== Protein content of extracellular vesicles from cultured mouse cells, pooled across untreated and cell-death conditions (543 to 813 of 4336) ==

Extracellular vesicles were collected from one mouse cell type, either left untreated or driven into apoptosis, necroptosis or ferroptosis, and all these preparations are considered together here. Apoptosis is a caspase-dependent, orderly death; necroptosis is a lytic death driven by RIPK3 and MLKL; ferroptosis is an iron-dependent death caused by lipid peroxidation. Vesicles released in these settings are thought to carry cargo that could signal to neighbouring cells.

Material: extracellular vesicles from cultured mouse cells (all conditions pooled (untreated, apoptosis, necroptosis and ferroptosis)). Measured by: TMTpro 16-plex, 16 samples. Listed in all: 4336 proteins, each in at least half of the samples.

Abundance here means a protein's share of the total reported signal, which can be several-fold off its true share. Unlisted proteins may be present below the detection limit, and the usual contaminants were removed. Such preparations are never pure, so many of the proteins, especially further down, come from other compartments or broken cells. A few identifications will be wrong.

Cpd (Carboxypeptidase D): 0.047%; H1-4 (Histone H1.4): 0.047%; Trio (Triple functional domain protein): 0.047%; Vps4b (Vacuolar protein sorting-associated protein 4B): 0.047%; Kntc1 (Kinetochore-associated protein 1): 0.046%; Ruvbl1 (RuvB-like 1): 0.046%; Washc5 (WASH complex subunit 5): 0.046%; Eif3i (Eukaryotic translation initiation factor 3 subunit I): 0.046%; Atp6v1e1 (V-type proton ATPase subunit E 1): 0.046%; Psma5 (Proteasome subunit alpha type-5): 0.046%; Pdgfrb (Platelet-derived growth factor receptor beta): 0.046%; Rab1b (Ras-related protein Rab-1B): 0.046%; Atp6v1c1 (V-type proton ATPase subunit C 1): 0.046%.
Prkaa1 (5'-AMP-activated protein kinase catalytic subunit alpha-1): 0.046%; Pdia3 (Protein disulfide-isomerase A3): 0.046%; Col5a1 (Collagen alpha-1(V) chain): 0.046%; Ddx17 (Probable ATP-dependent RNA helicase DDX17): 0.046%; Msh6 (DNA mismatch repair protein Msh6): 0.046%; Arcn1 (Coatomer subunit delta): 0.046%; Cav1 (Caveolin-1): 0.045%; Pdcd6 (Programmed cell death protein 6): 0.045%; Nemf (Ribosome quality control complex subunit NEMF): 0.045%; Psmd6 (26S proteasome non-ATPase regulatory subunit 6): 0.045%; Hnrnpr (Heterogeneous nuclear ribonucleoprotein Q): 0.045%; Tomm34 (Mitochondrial import receptor subunit TOM34): 0.045%; Insr (Insulin receptor): 0.045%.
Tagln2 (Transgelin-2): 0.045%; Napg (Gamma-soluble NSF attachment protein): 0.045%; Rpl29 (Large ribosomal subunit protein eL29): 0.045%; Hnrnpdl (Heterogeneous nuclear ribonucleoprotein D-like): 0.045%; Mapk1 (Mitogen-activated protein kinase 1): 0.045%; Rbm39 (RNA-binding protein 39): 0.045%; Prkca (Protein kinase C alpha type): 0.045%; Actr3 (Actin-related protein 3): 0.044%; Ttll12 (Tubulin--tyrosine ligase-like protein 12): 0.044%; Smarca5 (SWI/SNF-related matrix-associated actin-dependent regulator of chromatin subfamily A member 5): 0.044%; Vwa5a (von Willebrand factor A domain-containing protein 5A): 0.044%; Cpne3 (Copine-3): 0.044%; M6pr (Cation-dependent mannose-6-phosphate receptor): 0.044%.
Ephb3 (Ephrin type-B receptor 3): 0.044%; Daam1 (Disheveled-associated activator of morphogenesis 1): 0.044%; Sf3b1 (Splicing factor 3B subunit 1): 0.044%; Tnpo1 (Transportin-1): 0.044%; Gng12 (Guanine nucleotide-binding protein G(I)/G(S)/G(O) subunit gamma-12): 0.044%; Rps23 (Small ribosomal subunit protein uS12): 0.044%; Cdk1 (Cyclin-dependent kinase 1): 0.044%; Rp2 (Protein XRP2): 0.044%; Elavl1 (ELAV-like protein 1): 0.043%; Epb41l1 (Band 4.1-like protein 1): 0.043%; Rpl36a (Large ribosomal subunit protein eL42): 0.043%; Rbbp4 (Histone-binding protein RBBP4): 0.043%; Gpc1 (Glypican-1): 0.043%.
Impdh2 (Inosine-5'-monophosphate dehydrogenase 2): 0.043%; Hpcal1/Hpca (Hippocalcin-like protein 1): 0.043%; Ppp2ca (Serine/threonine-protein phosphatase 2A catalytic subunit alpha isoform): 0.043%; Tm9sf4 (Transmembrane 9 superfamily member 4): 0.043%; Pcna (Proliferating cell nuclear antigen): 0.043%; Chmp1a (Charged multivesicular body protein 1a): 0.043%; Ilk (Scaffold protein ILK): 0.043%; Ppfibp1 (Liprin-beta-1): 0.043%; Prdx6 (Peroxiredoxin-6): 0.043%; Actn1 (Alpha-actinin-1): 0.043%; Ifi204 (Interferon-activable protein 204): 0.043%; Kars1 (Lysine--tRNA ligase): 0.043%; Col1a2 (Collagen alpha-2(I) chain): 0.043%.
Cap1 (Adenylyl cyclase-associated protein 1): 0.042%; Drg2 (Developmentally-regulated GTP-binding protein 2): 0.042%; Stk10 (Serine/threonine-protein kinase 10): 0.042%; Rpl23a (Large ribosomal subunit protein uL23): 0.042%; Gnb1 (Guanine nucleotide-binding protein G(I)/G(S)/G(T) subunit beta-1): 0.042%; Slc25a5 (ADP/ATP translocase 2): 0.042%; Prmt1 (Protein arginine N-methyltransferase 1): 0.042%; Trim28 (Transcription intermediary factor 1-beta): 0.042%; Fkbp4 (Peptidyl-prolyl cis-trans isomerase FKBP4): 0.041%; Eng (Endoglin): 0.041%; Hnrnpul2 (Heterogeneous nuclear ribonucleoprotein U-like protein 2): 0.041%; Scrib (Protein scribble homolog): 0.041%; Srp54c (Signal recognition particle 54 kDa protein): 0.041%.
Ywhah (14-3-3 protein eta): 0.041%; Ywhaq (14-3-3 protein theta): 0.041%; Idh1 (Isocitrate dehydrogenase [NADP] cytoplasmic): 0.041%; Srsf7 (Serine/arginine-rich splicing factor 7): 0.041%; Ripk3 (Receptor-interacting serine/threonine-protein kinase 3): 0.041%; U2af2 (Splicing factor U2AF 65 kDa subunit): 0.041%; Chmp3 (Charged multivesicular body protein 3): 0.041%; Dhx9 (ATP-dependent RNA helicase A): 0.041%; Nmt1 (Glycylpeptide N-tetradecanoyltransferase 1): 0.041%; Wbp2 (WW domain-binding protein 2): 0.041%; Tubgcp2 (Gamma-tubulin complex component 2): 0.041%; Xpo5 (Exportin-5): 0.041%; Pttg1ip (Pituitary tumor-transforming gene 1 protein-interacting protein): 0.041%.
Matr3 (Matrin-3): 0.041%; Gspt1 (Eukaryotic peptide chain release factor GTP-binding subunit ERF3A): 0.04%; Col6a2 (Collagen alpha-2(VI) chain): 0.04%; Ywhag (14-3-3 protein gamma): 0.04%; Rpa1 (Replication protein A 70 kDa DNA-binding subunit): 0.04%; Fbl (rRNA 2'-O-methyltransferase fibrillarin): 0.04%; Dstn (Destrin): 0.04%; Kif11 (Kinesin-like protein KIF11): 0.04%; Exoc1 (Exocyst complex component 1): 0.04%; Gmds (GDP-mannose 4,6 dehydratase): 0.04%; Ssrp1 (FACT complex subunit SSRP1): 0.04%; Mat2a (S-adenosylmethionine synthase isoform type-2): 0.039%; Tra2b (Transformer-2 protein homolog beta): 0.039%.
Nub1 (NEDD8 ultimate buster 1): 0.039%; Pgd (6-phosphogluconate dehydrogenase, decarboxylating): 0.039%; Cc2d1a (Coiled-coil and C2 domain-containing protein 1A): 0.039%; Strap (Serine-threonine kinase receptor-associated protein): 0.039%; Glo1 (Lactoylglutathione lyase): 0.039%; Dync1li1 (Cytoplasmic dynein 1 light intermediate chain 1): 0.039%; Srgap2 (SLIT-ROBO Rho GTPase-activating protein 2): 0.039%; Slc44a2 (Choline transporter-like protein 2): 0.039%; Pla2g4a (Cytosolic phospholipase A2): 0.039%; Rps7 (Small ribosomal subunit protein eS7): 0.039%; Ddx39a (ATP-dependent RNA helicase DDX39A): 0.039%; Fus (RNA-binding protein FUS): 0.039%; Edc4 (Enhancer of mRNA-decapping protein 4): 0.039%.
Cul2 (Cullin-2): 0.039%; Angptl4 (Angiopoietin-related protein 4): 0.038%; Ptbp1 (Polypyrimidine tract-binding protein 1): 0.038%; Hspa14 (Heat shock 70 kDa protein 14): 0.038%; Slc7a3 (Cationic amino acid transporter 3): 0.038%; Srp68 (Signal recognition particle subunit SRP68): 0.038%; Srm (Spermidine synthase): 0.038%; Cyp51a1 (Lanosterol 14-alpha demethylase): 0.038%; Farsb (Phenylalanine--tRNA ligase beta subunit): 0.038%; Col1a1 (Collagen alpha-1(I) chain): 0.038%; Dek (Protein DEK): 0.038%; Camk2d (Calcium/calmodulin-dependent protein kinase type II subunit delta): 0.038%; Dnaja1 (DnaJ homolog subfamily A member 1): 0.038%.
Map4k4 (Mitogen-activated protein kinase kinase kinase kinase 4): 0.038%; Rraga/Rragb (Ras-related GTP-binding protein A): 0.038%; Tns2 (Tensin-2): 0.038%; Sod1 (Superoxide dismutase [Cu-Zn]): 0.037%; Tacc3 (Transforming acidic coiled-coil-containing protein 3): 0.037%; Mcm2 (DNA replication licensing factor MCM2): 0.037%; Rhog (Rho-related GTP-binding protein RhoG): 0.037%; Eef1d (Elongation factor 1-delta): 0.037%; Plxnd1 (Plexin-D1): 0.037%; Psip1 (PC4 and SFRS1-interacting protein): 0.037%; Exoc2 (Exocyst complex component 2): 0.037%; U2surp (U2 snRNP-associated SURP motif-containing protein): 0.037%; Prkag1 (5'-AMP-activated protein kinase subunit gamma-1): 0.037%.
Gemin5 (Gem-associated protein 5): 0.037%; Nrp2 (Neuropilin-2): 0.037%; Tm9sf3 (Transmembrane 9 superfamily member 3): 0.037%; Mpp1 (55 kDa erythrocyte membrane protein): 0.037%; Tspan14 (Tetraspanin-14): 0.037%; Sqstm1 (Sequestosome-1): 0.037%; Casp1 (Caspase-1): 0.037%; Dip2c (Disco interacting protein 2 homolog C): 0.037%; Nop58 (Nucleolar protein 58): 0.037%; Vamp3 (Vesicle-associated membrane protein 3): 0.037%; Mapre1 (Microtubule-associated protein RP/EB family member 1): 0.037%; Fth1 (Ferritin heavy chain): 0.037%; Rangap1 (Ran GTPase-activating protein 1): 0.037%.
Bub3 (Mitotic checkpoint protein BUB3): 0.036%; Emilin2 (EMILIN-2): 0.036%; Ide (Insulin-degrading enzyme): 0.036%; Prpf4 (U4/U6 small nuclear ribonucleoprotein Prp4): 0.036%; Cd82 (CD82 antigen): 0.036%; Got1 (Aspartate aminotransferase, cytoplasmic): 0.036%; Reps1 (RalBP1-associated Eps domain-containing protein 1): 0.036%; Cd2ap (CD2-associated protein): 0.036%; Ddr2 (Discoidin domain-containing receptor 2): 0.036%; Chmp2a (Charged multivesicular body protein 2a): 0.036%; Gpd1l (Glycerol-3-phosphate dehydrogenase 1-like protein): 0.036%; Cul5 (Cullin-5): 0.036%; Smc1a (Structural maintenance of chromosomes protein 1A): 0.036%.
Atxn2l (Ataxin-2-like protein): 0.036%; Prkar2b (cAMP-dependent protein kinase type II-beta regulatory subunit): 0.036%; Pdgfra (Platelet-derived growth factor receptor alpha): 0.036%; Srsf3 (Serine/arginine-rich splicing factor 3): 0.036%; FAM120A (Constitutive coactivator of PPAR-gamma-like protein 1): 0.036%; Rab12 (Ras-related protein Rab-12): 0.036%; Plscr1 (Phospholipid scramblase 1): 0.036%; Eftud2 (116 kDa U5 small nuclear ribonucleoprotein component): 0.036%; Eif3e (Eukaryotic translation initiation factor 3 subunit E): 0.036%; Gbf1 (Golgi-specific brefeldin A-resistance guanine nucleotide exchange factor 1): 0.036%; Ap1g1 (AP-1 complex subunit gamma-1): 0.036%; Arglu1 (Arginine and glutamate-rich protein 1): 0.036%; Wwp2 (NEDD4-like E3 ubiquitin-protein ligase WWP2): 0.036%.
Sf3b2 (Splicing factor 3B subunit 2): 0.035%; Ifi202 (Interferon-activable protein 202): 0.035%; Prps1 (Ribose-phosphate pyrophosphokinase 1): 0.035%; Tbcd (Tubulin-specific chaperone D): 0.035%; Chmp5 (Charged multivesicular body protein 5): 0.035%; Pafah1b1 (Platelet-activating factor acetylhydrolase IB subunit beta): 0.035%; Cdc37 (Hsp90 co-chaperone Cdc37): 0.035%; Lgals3bp (Galectin-3-binding protein): 0.035%; Elp1 (Elongator complex protein 1): 0.035%; Thada (tRNA (32-2'-O)-methyltransferase regulator THADA): 0.035%; Xpot (Exportin-T): 0.035%; Abi1 (Abl interactor 1): 0.035%; Tcof1 (Treacle protein): 0.035%.
Crip2 (Cysteine-rich protein 2): 0.035%; Notch2 (Neurogenic locus notch homolog protein 2): 0.035%; Rad50 (DNA repair protein RAD50): 0.034%; Snx2 (Sorting nexin-2): 0.034%; Prmt5 (Protein arginine N-methyltransferase 5): 0.034%; Dhx36 (ATP-dependent DNA/RNA helicase DHX36): 0.034%; F11r (Junctional adhesion molecule A): 0.034%; Cab39 (Calcium-binding protein 39): 0.034%; Cit (Citron Rho-interacting kinase): 0.034%; Srpk1 (SRSF protein kinase 1): 0.034%; Ncbp1 (Nuclear cap-binding protein subunit 1): 0.034%; Itm2b (Integral membrane protein 2B): 0.034%; Hdac1 (Histone deacetylase 1): 0.034%.
Grb2 (Growth factor receptor-bound protein 2): 0.034%; Igf2bp2 (Insulin-like growth factor 2 mRNA-binding protein 2): 0.034%; Bmp2k (BMP-2-inducible protein kinase): 0.034%; Slc5a3 (Sodium/myo-inositol cotransporter): 0.034%; Jup (Junction plakoglobin): 0.034%; Psmd12 (26S proteasome non-ATPase regulatory subunit 12): 0.033%; Cd44 (CD44 antigen): 0.033%; Mtor (Serine/threonine-protein kinase mTOR): 0.033%; Rrp12 (RRP12-like protein): 0.033%; Capn2 (Calpain-2 catalytic subunit): 0.033%; Spart (Spartin): 0.033%; Rps14 (Small ribosomal subunit protein uS11): 0.033%; Rragc/Rragd (Ras-related GTP-binding protein C): 0.033%.
RTRAF (RNA transcription, translation and transport factor protein): 0.033%; Smarcc2 (SWI/SNF complex subunit SMARCC2): 0.033%; Atp6v1b2 (V-type proton ATPase subunit B, brain isoform): 0.033%; Pi4ka (Phosphatidylinositol 4-kinase alpha): 0.033%; Uap1l1 (UDP-N-acetylhexosamine pyrophosphorylase-like protein 1): 0.033%; Pcbp2/Pcbp3 (Poly(rC)-binding protein 2): 0.033%; Rtn4 (Reticulon-4): 0.033%; Arf6 (ADP-ribosylation factor 6): 0.033%; Cald1 (Caldesmon 1): 0.033%; Slk (STE20-like serine/threonine-protein kinase): 0.033%; Trim47 (E3 ubiquitin-protein ligase TRIM47): 0.033%; Ipo4 (Importin-4): 0.033%; Trappc8 (Trafficking protein particle complex 8): 0.032%.
Prpf40a (Pre-mRNA-processing factor 40 homolog A): 0.032%; Arfgef2 (Brefeldin A-inhibited guanine nucleotide-exchange protein 2): 0.032%; Cdc42bpb (Serine/threonine-protein kinase MRCK beta): 0.032%; Exoc4 (Exocyst complex component 4): 0.032%; Fmnl3 (Formin-like protein 3): 0.032%; Itch (E3 ubiquitin-protein ligase Itchy): 0.032%; Actr2 (Actin-related protein 2): 0.032%; Srsf11 (Serine and arginine-rich splicing factor 11): 0.032%; Pitpna (Phosphatidylinositol transfer protein alpha isoform): 0.032%; Rap2c (Ras-related protein Rap-2c): 0.032%; Septin2 (Septin-2): 0.032%; Smarca4 (SWI/SNF-related matrix-associated actin-dependent regulator of chromatin subfamily A member 4): 0.032%; Yes1 (Tyrosine-protein kinase Yes): 0.032%.
S100a11 (Protein S100-A11): 0.032%; Rai14 (Ankycorbin): 0.032%; Uso1 (General vesicular transport factor p115): 0.032%; Khsrp (Far upstream element-binding protein 2): 0.032%; Niban2 (Protein Niban 2): 0.032%; Rock2 (Rho-associated protein kinase 2): 0.032%; Ddx18 (ATP-dependent RNA helicase DDX18): 0.032%; Slc39a14 (Metal cation symporter ZIP14): 0.032%; Ppib (Peptidyl-prolyl cis-trans isomerase B): 0.032%; Ddx27 (Probable ATP-dependent RNA helicase DDX27): 0.032%; Tpm4 (Tropomyosin alpha-4 chain): 0.032%; Ube2n (Ubiquitin-conjugating enzyme E2 N): 0.031%; Dnajc21 (DnaJ homolog subfamily C member 21): 0.031%.
Tmod3 (Tropomodulin-3): 0.031%; Eif3k (Eukaryotic translation initiation factor 3 subunit K): 0.031%; Cs (Citrate synthase, mitochondrial): 0.031%; Dmxl1 (DmX-like protein 1): 0.031%; Tgm2 (Protein-glutamine gamma-glutamyltransferase 2): 0.031%; Polr2a (DNA-directed RNA polymerase II subunit RPB1): 0.031%; Crnkl1 (Crooked neck-like protein 1): 0.031%; Msh2 (DNA mismatch repair protein Msh2): 0.031%; Kirrel1 (Kin of IRRE-like protein 1): 0.031%; Gnao1 (Guanine nucleotide-binding protein G(o) subunit alpha): 0.031%; Gtpbp1 (GTP-binding protein 1): 0.031%.